== Protein GrpE (grpE) in Clostridioides difficile [Q182F1] ==

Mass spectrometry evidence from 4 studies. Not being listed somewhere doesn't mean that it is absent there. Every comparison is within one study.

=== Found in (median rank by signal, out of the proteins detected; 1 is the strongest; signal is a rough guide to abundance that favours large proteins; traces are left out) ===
- cultured cells (Clostridioides difficile with Agathobacter rectalis): no. 250 of 1700 (1 study)
- cultured cells: no. 340 of 1600 (3 studies, 270 to 490)

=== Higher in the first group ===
- co-culture with Agathobacter rectalis vs mono-culture — Clostridioides difficile 630 grown anaerobically in mGAM medium — 2.3× (n=4)

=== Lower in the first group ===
- spores vs vegetative cells — spores of Clostridioides difficile 630 vs vegetative cells of Clostridioides difficile 630 grown in culture — 2.2× (n=3)